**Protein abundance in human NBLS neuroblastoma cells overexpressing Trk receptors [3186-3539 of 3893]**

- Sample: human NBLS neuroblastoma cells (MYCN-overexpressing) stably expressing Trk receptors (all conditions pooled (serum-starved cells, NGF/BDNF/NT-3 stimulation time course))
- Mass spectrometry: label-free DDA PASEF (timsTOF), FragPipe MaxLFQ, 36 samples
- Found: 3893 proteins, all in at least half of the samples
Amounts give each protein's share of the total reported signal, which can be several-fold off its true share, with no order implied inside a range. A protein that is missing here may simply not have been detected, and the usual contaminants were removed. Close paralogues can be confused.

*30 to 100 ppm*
AAK1 (AP2-associated protein kinase 1); ABCA3 (Phospholipid-transporting ATPase ABCA3); ABCB7 (Iron-sulfur clusters transporter ABCB7, mitochondrial); ADA (Adenosine deaminase); ADD3 (Gamma-adducin); ADISSP (Adipose-secreted signaling protein); AFF4 (AF4/FMR2 family member 4); ANAPC1 (Anaphase-promoting complex subunit 1); ANKRD28 (Serine/threonine-protein phosphatase 6 regulatory ankyrin repeat subunit A); ANO6 (Anoctamin-6); ARB2A (Cotranscriptional regulator ARB2A); ARFGEF2 (Brefeldin A-inhibited guanine nucleotide-exchange protein 2); ARFIP2 (Arfaptin-2); ARHGEF11 (Rho guanine nucleotide exchange factor 11); ARID4B (AT-rich interactive domain-containing protein 4B); ARIH1 (E3 ubiquitin-protein ligase ARIH1); ARL2BP (ADP-ribosylation factor-like protein 2-binding protein); ARMC9 (LisH domain-containing protein ARMC9).
ARMT1 (Damage-control phosphatase ARMT1); ASCC2 (Activating signal cointegrator 1 complex subunit 2); ATAD2B (ATPase family AAA domain-containing protein 2B); ATG4B (Cysteine protease ATG4B); ATG9A (Autophagy-related protein 9A); AUH (Methylglutaconyl-CoA hydratase, mitochondrial); AVEN (Cell death regulator Aven); B3GAT3 (Galactosylgalactosylxylosylprotein 3-beta-glucuronosyltransferase 3); BAG4 (BAG family molecular chaperone regulator 4); BAZ2A (Bromodomain adjacent to zinc finger domain protein 2A); BCL2L13 (Bcl-2-like protein 13); BCORL1 (BCL-6 corepressor-like protein 1); BCR (Breakpoint cluster region protein); BPNT2 (Golgi-resident adenosine 3',5'-bisphosphate 3'-phosphatase); BRD7 (Bromodomain-containing protein 7); BSN (Protein bassoon); C18orf21 (UPF0711 protein C18orf21); C19orf53 (Leydig cell tumor 10 kDa protein homolog).
C8orf33 (UPF0488 protein C8orf33); CAAP1 (Caspase activity and apoptosis inhibitor 1); CAMK2G (Calcium/calmodulin-dependent protein kinase type II subunit gamma); CASC3 (Protein CASC3); CBFB (Core-binding factor subunit beta); CBL (E3 ubiquitin-protein ligase CBL); CCDC43 (Coiled-coil domain-containing protein 43); CCDC50 (Coiled-coil domain-containing protein 50); CD46 (Membrane cofactor protein); CDC16 (Cell division cycle protein 16 homolog); CDC37L1 (Hsp90 co-chaperone Cdc37-like 1); CENPA (Histone H3-like centromeric protein A); CEP85 (Centrosomal protein of 85 kDa); CERT1 (Ceramide transfer protein); CETN3 (Centrin-3); CHAF1B (Chromatin assembly factor 1 subunit B); CHCHD2 (Coiled-coil-helix-coiled-coil-helix domain-containing protein 2); CHD5 (Chromodomain-helicase-DNA-binding protein 5).
CHEK2 (Serine/threonine-protein kinase Chk2); CHID1 (Chitinase domain-containing protein 1); CHLSN (Protein cholesin); CHML (Rab proteins geranylgeranyltransferase component A 2); CHMP2A (Charged multivesicular body protein 2a); CHTF18 (Chromosome transmission fidelity protein 18 homolog); CIAO1 (Probable cytosolic iron-sulfur protein assembly protein CIAO1); CIT (Citron Rho-interacting kinase); CKS2 (Cyclin-dependent kinases regulatory subunit 2); CLK3 (Dual specificity protein kinase CLK3); CLTB (Clathrin light chain B); CNOT7 (CCR4-NOT transcription complex subunit 7); COA1 (Cytochrome c oxidase assembly factor 1 homolog); COQ6 (Ubiquinone biosynthesis monooxygenase COQ6, mitochondrial); CORO1A (Coronin-1A); COX20 (Cytochrome c oxidase assembly protein COX20, mitochondrial); CPPED1 (Serine/threonine-protein phosphatase CPPED1); CPS1 (Carbamoyl-phosphate synthase [ammonia], mitochondrial).
CRCP (DNA-directed RNA polymerase III subunit RPC9); CSTB (Cystatin-B); CTAG2 (Cancer/testis antigen 2); CTTNBP2NL (CTTNBP2 N-terminal-like protein); CUTA (Protein CutA); CUTC (Copper homeostasis protein cutC homolog); CYB5R4 (Cytochrome b5 reductase 4); DCAF1 (DDB1- and CUL4-associated factor 1); DDAH2 (Putative hydrolase DDAH2); DDR2 (Discoidin domain-containing receptor 2); DECR1 (2,4-dienoyl-CoA reductase [(3E)-enoyl-CoA-producing], mitochondrial); DHX57 (Putative ATP-dependent RNA helicase DHX57); DICER1 (Endoribonuclease Dicer); DLGAP4 (Disks large-associated protein 4); DNAJB12 (DnaJ homolog subfamily B member 12); DRG1 (Developmentally-regulated GTP-binding protein 1); DRG2 (Developmentally-regulated GTP-binding protein 2); DTYMK (Thymidylate kinase).
DUSP12 (Dual specificity protein phosphatase 12); EIF1B (Eukaryotic translation initiation factor 1b); EIF4EBP2 (Eukaryotic translation initiation factor 4E-binding protein 2); EIF4ENIF1 (Eukaryotic translation initiation factor 4E transporter); ELP3 (Elongator complex protein 3); EML1 (Echinoderm microtubule-associated protein-like 1); EML2 (Echinoderm microtubule-associated protein-like 2); EP400 (E1A-binding protein p400); EPS15 (Epidermal growth factor receptor substrate 15); ERAP1 (Endoplasmic reticulum aminopeptidase 1); ERLEC1 (Endoplasmic reticulum lectin 1); ERLIN2 (Erlin-2); EXOC3 (Exocyst complex component 3); EXOC7 (Exocyst complex component 7); EXOSC8 (Exosome complex component RRP43); FABP6 (Gastrotropin); FAM193A (Protein FAM193A); FAM98A (Protein FAM98A).
FANCF (Fanconi anemia group F protein); FBXL12 (F-box/LRR-repeat protein 12); FBXL18 (F-box/LRR-repeat protein 18); FCF1 (rRNA-processing protein FCF1 homolog); FHL2 (Four and a half LIM domains protein 2); FNBP4 (Formin-binding protein 4); FRAS1 (Extracellular matrix organizing protein FRAS1); FYN (Tyrosine-protein kinase Fyn); GABARAP (Gamma-aminobutyric acid receptor-associated protein); GAK (Cyclin-G-associated kinase); GALM (Galactose mutarotase); GCFC2 (Intron Large complex component GCFC2); GEMIN8 (Gem-associated protein 8); GINS3 (DNA replication complex GINS protein PSF3); GLCCI1 (Glucocorticoid-induced transcript 1 protein); GNAI1 (Guanine nucleotide-binding protein G(i) subunit alpha-1); GNB5 (Guanine nucleotide-binding protein subunit beta-5); GNL3L (Guanine nucleotide-binding protein-like 3-like protein).
GOLM1 (Golgi membrane protein 1); GOPC (Golgi-associated PDZ and coiled-coil motif-containing protein); GPN3 (GPN-loop GTPase 3); GSTM1 (Glutathione S-transferase Mu 1); GTPBP10 (GTP-binding protein 10); GTSF1 (Gametocyte-specific factor 1); GYS1 (Glycogen [starch] synthase, muscle); HDAC6 (Protein deacetylase HDAC6); HDDC2 (5'-deoxynucleotidase HDDC2); HERC4 (Probable E3 ubiquitin-protein ligase HERC4); HMBOX1 (Homeobox-containing protein 1); HOOK3 (Protein Hook homolog 3); HPS6 (BLOC-2 complex member HPS6); HSDL1 (Inactive hydroxysteroid dehydrogenase-like protein 1); INF2 (Inverted formin-2); INIP (SOSS complex subunit C); ISOC1 (Isochorismatase domain-containing protein 1); ISOC2 (Isochorismatase domain-containing protein 2).
ITGA6 (Integrin alpha-6); ITGB5 (Integrin beta-5); JAM3 (Junctional adhesion molecule C); JUNB (Transcription factor JunB); KATNB1 (Katanin p80 WD40 repeat-containing subunit B1); KDM2A (Lysine-specific demethylase 2A); KIF13B (Kinesin-like protein KIF13B); KIF2C (Kinesin-like protein KIF2C); KIF4A (Chromosome-associated kinesin KIF4A); KIF5A (Kinesin heavy chain isoform 5A); KPNA2 (Importin subunit alpha-1); LCMT2 (tRNA wybutosine-synthesizing protein 4); LIN28B (Protein lin-28 homolog B); LMF2 (Lipase maturation factor 2); LTV1 (Protein LTV1 homolog); LUZP1 (Leucine zipper protein 1); LYPLAL1 (Lysophospholipase-like protein 1); MAEA (E3 ubiquitin-protein transferase MAEA).
MAGED1 (Melanoma-associated antigen D1); MAPT (Microtubule-associated protein tau); ME1 (NADP-dependent malic enzyme); MEAK7 (MTOR-associated protein MEAK7); MECP2 (Methyl-CpG-binding protein 2); MED10 (Mediator of RNA polymerase II transcription subunit 10); MED4 (Mediator of RNA polymerase II transcription subunit 4); MEF2D (Myocyte-specific enhancer factor 2D); MEIS1 (Homeobox protein Meis1); METTL15 (12S rRNA N(4)-cytidine methyltransferase METTL15); MIA2 (Melanoma inhibitory activity protein 2); MIEN1 (Migration and invasion enhancer 1); MINPP1 (Multiple inositol polyphosphate phosphatase 1); MLH1 (DNA mismatch repair protein Mlh1); MLLT1 (Protein ENL); MOV10 (Helicase MOV-10); MPRIP (Myosin phosphatase Rho-interacting protein); MRM3 (rRNA methyltransferase 3, mitochondrial).
MRPL22 (Large ribosomal subunit protein uL22m); MRPL30 (Large ribosomal subunit protein uL30m); MRPL32 (Large ribosomal subunit protein bL32m); MRPL9 (Large ribosomal subunit protein bL9m); MRPS28 (Small ribosomal subunit protein bS1m); MTFR1L (Mitochondrial fission regulator 1-like); MTHFS (5-formyltetrahydrofolate cyclo-ligase); MTMR9 (Myotubularin-related protein 9); MYCN (N-myc proto-oncogene protein); MYO18A (Unconventional myosin-XVIIIa); NAV1 (Neuron navigator 1); NBEA (Neurobeachin); NCAPH2 (Condensin-2 complex subunit H2); NCDN (Neurochondrin); NCOR2 (Nuclear receptor corepressor 2); NDUFAF4 (NADH dehydrogenase [ubiquinone] 1 alpha subcomplex assembly factor 4); NECAP1 (Adaptin ear-binding coat-associated protein 1); NEDD1 (Protein NEDD1).
NFASC (Neurofascin); NFKB2 (Nuclear factor NF-kappa-B p100 subunit); NKAP (NF-kappa-B-activating protein); NLE1 (Notchless protein homolog 1); NME6 (Nucleoside diphosphate kinase 6); NSMCE3 (Non-structural maintenance of chromosomes element 3 homolog); NSMCE4A (Non-structural maintenance of chromosomes element 4 homolog A); NT5DC2 (5'-nucleotidase domain-containing protein 2); NTRK3 (NT-3 growth factor receptor); PAK1IP1 (p21-activated protein kinase-interacting protein 1); PARN (Poly(A)-specific ribonuclease PARN); PARP2 (Poly [ADP-ribose] polymerase 2); PATZ1 (POZ-, AT hook-, and zinc finger-containing protein 1); PCSK1N (ProSAAS); PDE12 (2',5'-phosphodiesterase 12); PHC2 (Polyhomeotic-like protein 2); PIAS1 (E3 SUMO-protein ligase PIAS1); PIGS (GPI-anchor transamidase component PIGS).
PKIB (cAMP-dependent protein kinase inhibitor beta); PLEKHA5 (Pleckstrin homology domain-containing family A member 5); POLR2C (DNA-directed RNA polymerase II subunit RPB3); POLR2G (DNA-directed RNA polymerase II subunit RPB7); POLR2I (DNA-directed RNA polymerase II subunit RPB9); POLRMT (DNA-directed RNA polymerase, mitochondrial); POM121C (Nuclear envelope pore membrane protein POM 121C); PPFIA1 (Liprin-alpha-1); PPIL4 (Peptidyl-prolyl cis-trans isomerase-like 4); PPM1B (Protein phosphatase 1B); PPP1R13B (Apoptosis-stimulating of p53 protein 1); PPP1R21 (Protein phosphatase 1 regulatory subunit 21); PPP1R7 (Protein phosphatase 1 regulatory subunit 7); PPP2R2D (Serine/threonine-protein phosphatase 2A 55 kDa regulatory subunit B delta isoform); PRCC (Proline-rich protein PRCC); PRCP (Lysosomal Pro-X carboxypeptidase); PRKACB (cAMP-dependent protein kinase catalytic subunit beta); PRORP (Mitochondrial ribonuclease P catalytic subunit).
PRPSAP1 (Phosphoribosyl pyrophosphate synthase-associated protein 1); PRTFDC1 (Phosphoribosyltransferase domain-containing protein 1); PSMB4 (Proteasome subunit beta type-4); PSMD5 (26S proteasome non-ATPase regulatory subunit 5); PTGFRN (Prostaglandin F2 receptor negative regulator); PTPRG (Receptor-type tyrosine-protein phosphatase gamma); PTRHD1 (Putative peptidyl-tRNA hydrolase PTRHD1); PXN (Paxillin); QNG1 (Queuosine 5'-phosphate N-glycosylase/hydrolase); QSOX2 (Sulfhydryl oxidase 2); RAB5A (Ras-related protein Rab-5A); RAB9A (Ras-related protein Rab-9A); RABEPK (Rab9 effector protein with kelch motifs); RABGAP1L (Rab GTPase-activating protein 1-like, isoform 10); RABGGTB (Geranylgeranyl transferase type-2 subunit beta); RABL2A (Rab-like protein 2A); RAI1 (Retinoic acid-induced protein 1); RBM19 (Probable RNA-binding protein 19).
RBM27 (RNA-binding protein 27); RBM45 (RNA-binding protein 45); RDH13 (Retinol dehydrogenase 13); RELA (Transcription factor p65); RHEB (GTP-binding protein Rheb); RHOC (Rho-related GTP-binding protein RhoC); RIOK1 (Serine/threonine-protein kinase RIO1); RLIG1 (RNA ligase 1); RNASEH2B (Ribonuclease H2 subunit B); RNF126 (E3 ubiquitin-protein ligase RNF126); RP9 (Retinitis pigmentosa 9 protein); RPE (Ribulose-phosphate 3-epimerase); RPS6KA6 (Ribosomal protein S6 kinase alpha-6); RRAGC (Ras-related GTP-binding protein C); RTCA (RNA 3'-terminal phosphate cyclase); RYBP (RING1 and YY1-binding protein); SBF1 (Myotubularin-related protein 5); SCCPDH (Saccharopine dehydrogenase-like oxidoreductase).
SCD (Stearoyl-CoA desaturase); SCYL2 (SCY1-like protein 2); SCYL3 (Protein-associating with the carboxyl-terminal domain of ezrin); SELENOF (Selenoprotein F); SEMA4D (Semaphorin-4D); SF3B4 (Splicing factor 3B subunit 4); SGTB (Small glutamine-rich tetratricopeptide repeat-containing protein beta); SH3GL1 (Endophilin-A2); SIRT1 (NAD-dependent protein deacetylase sirtuin-1); SLBP (Histone RNA hairpin-binding protein); SLC26A6 (Solute carrier family 26 member 6); SLMAP (Sarcolemmal membrane-associated protein); SMAD2 (Mothers against decapentaplegic homolog 2); SMC6 (Structural maintenance of chromosomes protein 6); SNF8 (Vacuolar-sorting protein SNF8); SORCS1 (VPS10 domain-containing receptor SorCS1); SP3 (Transcription factor Sp3); SPATS2 (Spermatogenesis-associated serine-rich protein 2).
SPCS3 (Signal peptidase complex subunit 3); SPNS1 (Protein spinster homolog 1); SRBD1 (S1 RNA-binding domain-containing protein 1); SRR (Serine racemase); SS18 (Protein SSXT); STEAP3 (Metalloreductase STEAP3); STX16 (Syntaxin-16); SUN2 (SUN domain-containing protein 2); SUZ12 (Polycomb protein SUZ12); TACC2 (Transforming acidic coiled-coil-containing protein 2); TADA3 (Transcriptional adapter 3); TAMM41 (Phosphatidate cytidylyltransferase, mitochondrial); TASOR2 (Protein TASOR 2); TBC1D4 (TBC1 domain family member 4); TCEAL4 (Transcription elongation factor A protein-like 4); TDP1 (Tyrosyl-DNA phosphodiesterase 1); TELO2 (Telomere length regulation protein TEL2 homolog); TFB2M (Dimethyladenosine transferase 2, mitochondrial).
THBS3 (Thrombospondin-3); THG1L (Probable tRNA(His) guanylyltransferase); TIMELESS (Protein timeless homolog); TIMM10B (Mitochondrial import inner membrane translocase subunit Tim10 B); TLK2 (Serine/threonine-protein kinase tousled-like 2); TM9SF1 (Transmembrane 9 superfamily member 1); TMED3 (Transmembrane emp24 domain-containing protein 3); TMEM106B (Transmembrane protein 106B); TMEM33 (Transmembrane protein 33); TMEM97 (Sigma intracellular receptor 2); TNC (Tenascin); TNRC6B (Trinucleotide repeat-containing gene 6B protein); TOR1A (Torsin-1A); TRAFD1 (TRAF-type zinc finger domain-containing protein 1); TRAPPC11 (Trafficking protein particle complex subunit 11); TRIM25 (E3 ubiquitin/ISG15 ligase TRIM25); TRIO (Triple functional domain protein); TRIP10 (Cdc42-interacting protein 4).
TSEN34 (tRNA-splicing endonuclease subunit Sen34); TTC4 (Tetratricopeptide repeat protein 4); UBE2Z (Ubiquitin-conjugating enzyme E2 Z); UBL5 (Ubiquitin-like protein 5); UBLCP1 (Ubiquitin-like domain-containing CTD phosphatase 1); UHRF1 (E3 ubiquitin-protein ligase UHRF1); USP19 (Ubiquitin carboxyl-terminal hydrolase 19); USP3 (Ubiquitin carboxyl-terminal hydrolase 3); USP4 (Ubiquitin carboxyl-terminal hydrolase 4); USP47 (Ubiquitin carboxyl-terminal hydrolase 47); USP8 (Ubiquitin carboxyl-terminal hydrolase 8); USP9Y (Ubiquitin carboxyl-terminal hydrolase 9Y); VEZF1 (Vascular endothelial zinc finger 1); VPS53 (Vacuolar protein sorting-associated protein 53 homolog); WAS (Actin nucleation-promoting factor WAS); WASHC4 (WASH complex subunit 4); WASL (Actin nucleation-promoting factor WASL); WDR59 (GATOR2 complex protein WDR59).
WDR6 (tRNA (34-2'-O)-methyltransferase regulator WDR6); WIZ (Protein Wiz); XPNPEP3 (Xaa-Pro aminopeptidase 3); ZC3HC1 (Zinc finger C3HC-type protein 1); ZEB1 (Zinc finger E-box-binding homeobox 1); ZFAND6 (AN1-type zinc finger protein 6); ZNF217 (Zinc finger protein 217); ZNF330 (Zinc finger protein 330); ZNF428 (Zinc finger protein 428); ZNF516 (Zinc finger protein 516); ZNF592 (Zinc finger protein 592); ZNF608 (Zinc finger protein 608).